## CYRIA, CYFIP-related Rac1 interactor A, Homo sapiens [Q9H0Q0] (entries 1 to 152 of 305)

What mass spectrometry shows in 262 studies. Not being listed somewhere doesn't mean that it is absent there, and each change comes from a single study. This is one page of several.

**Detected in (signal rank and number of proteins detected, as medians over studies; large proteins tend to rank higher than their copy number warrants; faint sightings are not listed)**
  mature monocyte-derived dendritic cells (Homo sapiens with human herpesvirus 2) [no. 350 of 3800 (1 study)]
  mature monocyte-derived dendritic cells [no. 420 of 3800 (1 study)]
  monocyte-derived mature dendritic cells (Homo sapiens with Human alphaherpesvirus 2) [no. 440 of 3900 (1 study)]
  mature monocyte-derived dendritic cells (Homo sapiens with human herpesvirus 1) [no. 440 of 3800 (1 study)]
  monocyte-derived mature dendritic cells (Homo sapiens with Human alphaherpesvirus 1) [no. 490 of 3900 (1 study)]
  monocyte-derived mature dendritic cells [no. 520 of 3900 (1 study)]
  neuroblastoma cells [no. 350 of 1600 (1 study)]
  entorhinal cortex [no. 640 of 4800 (1 study)]
  cortical plate [no. 540 of 2600 (1 study)]
  ACHN cells [no. 650 of 3400 (1 study)]
  myotubes [no. 780 of 4800 (1 study)]
  temporal cortex [no. 800 of 4800 (2 studies, 340 to 1300)]
  perirhinal cortex [no. 820 of 4900 (1 study)]
  CA1 region of hippocampus [no. 900 of 5300 (1 study)]
  iPSC-derived dopaminergic neurons [no. 1200 of 8800 (1 study)]
  A673 cells [no. 1100 of 5900 (2 studies, 620 to 1700)]
  parietal cortex [no. 960 of 3700 (1 study)]
  dentate gyrus [no. 1100 of 4900 (1 study)]
  neurons [no. 1200 of 5800 (1 study)]
  dermal lymphatic endothelial cells [no. 1100 of 4600 (1 study)]
  temporal lobe [no. 1100 of 3800 (1 study)]
  frontal cortex [no. 1100 of 3900 (4 studies, 910 to 1500)]
  premotor cortex [no. 1100 of 3700 (1 study)]
  brain organoids (Homo sapiens with Oropouche virus) [no. 1300 of 5200 (1 study)]
  placenta barrier model [no. 1500 of 7000 (1 study)]
  BE(2)-C cells [no. 1600 of 7400 (1 study)]
  double-positive cells [no. 1400 of 5800 (1 study)]
  cardiac endothelial cells [no. 1800 of 8400 (1 study)]
  hippocampus [no. 1300 of 4100 (4 studies, 950 to 2400)]
  occipital cortex [no. 1200 of 3800 (1 study)]
  monocytes (Homo sapiens with Zika virus) [no. 1100 of 2800 (1 study)]
  brain [no. 1400 of 4700 (5 studies, 520 to 1600)]
  amygdala [no. 860 of 1700 (1 study)]
  leukemic stem/progenitor cells [no. 1900 of 7800 (1 study)]
  cerebral cortex [no. 1600 of 5500 (5 studies, 700 to 2000)]
  lung endothelial cells [no. 2000 of 8500 (1 study)]
  iPSC-derived cortical neurons [no. 1600 of 5500 (2 studies, 1300 to 2000)]
  mobilized peripheral blood CD34+ cells [no. 2000 of 8300 (1 study)]
  liver endothelial cells [no. 2000 of 8400 (1 study)]
  substantia nigra [no. 1600 of 5000 (2 studies, 1200 to 1900)]
  SEM cells [no. 2000 of 8100 (1 study)]
  monocytes [no. 1300 of 3000 (3 studies, 1100 to 2200)]
  kidney endothelial cells [no. 2100 of 8500 (1 study)]
  tonsil [no. 1600 of 5000 (1 study)]
  prefrontal cortex [no. 1600 of 5000 (2 studies, 860 to 2400)]
  brainstem [no. 1500 of 4000 (1 study)]
  olfactory bulb [no. 1300 of 3000 (2 studies, 1200 to 1400)]
  lymphoma cell lines [no. 2200 of 9100 (1 study)]
  HUVEC [no. 2000 of 7500 (4 studies, 1600 to 2800)]
  Caki-1 cells [no. 1400 of 3400 (1 study)]
  diffuse intrinsic pontine glioma cells [no. 1500 of 4100 (1 study)]
  cortical organoids [no. 1700 of 4900 (4 studies, 1200 to 2000)]
  Purkinje cells [no. 1400 of 3400 (1 study)]
  dorsolateral prefrontal cortex [no. 1300 of 2800 (1 study)]
  brain endothelial cells [no. 2300 of 8500 (1 study)]
  monocyte-derived macrophages [no. 1900 of 5700 (6 studies, 550 to 2500)]
  endothelial colony forming cells [no. 2300 of 8300 (1 study)]
  blood outgrowth endothelial cells [no. 2300 of 8300 (1 study)]
  thyroid [no. 1100 of 1900 (1 study)]
  meninges [no. 1300 of 2400 (1 study)]
  internal thoracic artery endothelial cells [no. 1400 of 3000 (1 study)]
  JHOC-5 cells [no. 2200 of 6900 (2 studies, 2000 to 2300)]
  Ewing sarcoma cells [no. 2200 of 7300 (1 study)]
  high-grade glioma [no. 1800 of 4600 (1 study)]
  macrophages [no. 1600 of 3600 (2 studies, 1200 to 2000)]
  aortic endothelial cells [no. 2100 of 6100 (2 studies, 2000 to 2200)]
  sperm [no. 2200 of 6800 (2 studies, 1200 to 3300)]
  pluripotent stem cell-derived neurons [no. 1700 of 4100 (1 study)]
  telencephalic organoids [no. 2100 of 5900 (1 study)]
  brain microvascular endothelial cells [no. 2200 of 6500 (2 studies, 1500 to 3000)]
  MO3.13 cells [no. 1200 of 2000 (1 study)]
  head and neck squamous cell carcinoma tumor [no. 2700 of 9200 (1 study)]
  motor cortex [no. 1500 of 3000 (1 study)]
  white matter [no. 1300 of 2000 (6 studies, 570 to 1700)]
  intermediate monocytes [no. 1800 of 4100 (1 study)]
  iPSC-derived microglia [no. 2400 of 6700 (2 studies, 2300 to 2500)]
  cerebral organoids [no. 2500 of 7200 (4 studies, 2100 to 3400)]
  endothelial cells [no. 1900 of 4300 (1 study)]
  organotypic epidermis [no. 2400 of 6700 (1 study)]
  trigeminal ganglion [no. 1400 of 2300 (1 study)]
  medulla oblongata [no. 1600 of 2900 (1 study)]
  dermal microvascular endothelial cells [no. 2400 of 6500 (1 study)]
  umbilical vein endothelial cells [no. 2400 of 5900 (3 studies, 1500 to 3400)]
  Ewing sarcoma xenograft tumors (Homo sapiens with Mus musculus) [no. 2400 of 5600 (1 study)]
  glioblastoma tumor [no. 1800 of 3100 (1 study)]
  MV4-11 cells [no. 2900 of 8400 (2 studies, 1500 to 4300)]
  frontal lobe [no. 1700 of 3000 (1 study)]
  RCC4 cells [no. 2500 of 6300 (1 study)]
  ventricular zone [no. 1600 of 2600 (1 study)]
  OCI-Ly1 cells [no. 2900 of 7900 (1 study)]
  placenta [no. 1600 of 2500 (1 study)]
  HMC3 cells [no. 2900 of 8200 (1 study)]
  lung microvascular endothelial cells [no. 2200 of 4600 (1 study)]
  Caki-2 cells [no. 1900 of 3300 (1 study)]
  HepG2 cells [no. 3000 of 8200 (3 studies, 2700 to 3500)]
  cultured adipocytes [no. 2600 of 6000 (1 study)]
  U-87 MG cells [no. 1900 of 3000 (1 study)]
  lung tumor [no. 2800 of 6600 (3 studies, 2000 to 3300)]
  iPSC-derived neurons [no. 3000 of 7500 (4 studies, 2000 to 4400)]
  urinary bladder [no. 2400 of 4600 (1 study)]
  K562 cells [no. 3000 of 7300 (5 studies, 1500 to 3600)]
  coronary artery endothelial cells [no. 2200 of 3900 (2 studies, 1800 to 2700)]
  articular chondrocytes [no. 3000 of 7200 (1 study)]
  cerebellum [no. 2100 of 3500 (4 studies, 1700 to 2300)]
  endometrium [no. 2200 of 4000 (1 study)]
  AML blasts [no. 2700 of 5800 (2 studies, 2000 to 3500)]
  iPSC-derived macrophages [no. 3100 of 7200 (2 studies, 2400 to 3700)]
  synovial membrane [no. 3000 of 7000 (1 study)]
  differentiated neural progenitor cells [no. 2800 of 5900 (1 study)]
  podocytes [no. 2000 of 2900 (1 study)]
  NB4 cells [no. 2600 of 4900 (2 studies, 1200 to 3900)]
  midbrain organoids [no. 2900 of 6300 (1 study)]
  microglia [no. 3100 of 7200 (1 study)]
  embryoid bodies [no. 3500 of 8900 (1 study)]
  U2OS cells [no. 3600 of 9300 (2 studies, 2200 to 5000)]
  A-498 cells [no. 2700 of 5300 (2 studies, 1400 to 4000)]
  granulosa cells [no. 2800 of 5700 (1 study)]
  lentoid bodies [no. 3500 of 8700 (1 study)]
  iPSC-derived neural cells [no. 3400 of 8300 (1 study)]
  liver sinusoidal endothelial cells [no. 3100 of 6800 (1 study)]
  liver [no. 3200 of 7000 (2 studies, 2800 to 3500)]
  COR-L24 cells [no. 3500 of 8500 (1 study)]
  MUTZ-3 cells [no. 2400 of 4200 (1 study)]
  ECRF24 cells [no. 2200 of 3300 (1 study)]
  induced neurons [no. 3300 of 7600 (3 studies, 1800 to 3500)]
  trophoblast stem cells [no. 2800 of 5200 (2 studies, 1800 to 3700)]
  iPSC-derived midbrain dopaminergic neurons [no. 3200 of 6800 (2 studies, 3100 to 3200)]
  SaOS-2 cells [no. 3200 of 7000 (1 study)]
  middle temporal gyrus [no. 2200 of 3200 (1 study)]
  vertebra [no. 2900 of 5700 (1 study)]
  peripheral blood mononuclear cells [no. 3000 of 6100 (4 studies, 2100 to 3600)]
  PANC-1 cells [no. 3600 of 8600 (1 study)]
  femoral artery [no. 2400 of 3600 (1 study)]
  blood [no. 2300 of 3400 (1 study)]
  blood neutrophils [no. 2700 of 4500 (3 studies, 2600 to 3000)]
  EA.hy926 cells [no. 3600 of 7900 (2 studies, 2200 to 4900)]
  pancreatic cancer cells [no. 3200 of 6300 (1 study)]
  vertebra bone marrow [no. 3000 of 5400 (1 study)]
  synovial fibroblasts [no. 3200 of 6000 (1 study)]
  neural progenitor cells [no. 3400 of 6700 (2 studies, 2100 to 4700)]
  lung [no. 4100 of 9800 (2 studies, 3400 to 4800)]
  JeKo-1 cells [no. 3100 of 5500 (1 study)]
  breast tumor [no. 2900 of 4600 (1 study)]
  SK-BR-3 cells [no. 2900 of 4400 (2 studies, 2200 to 3500)]
  MAST109 cells [no. 4100 of 8700 (1 study)]
  iPSC-derived myoblasts [no. 3300 of 5700 (1 study)]
  pelvis [no. 3200 of 5400 (1 study)]
  medulloblastoma [no. 3900 of 7700 (2 studies, 3700 to 4000)]
  iPSC-derived neuronal cells [no. 3900 of 7600 (1 study)]
  T cells [no. 3300 of 5400 (1 study)]
  skin [no. 3300 of 5400 (1 study)]
  iPSC-derived astrocytes [no. 3700 of 6900 (2 studies, 3400 to 4000)]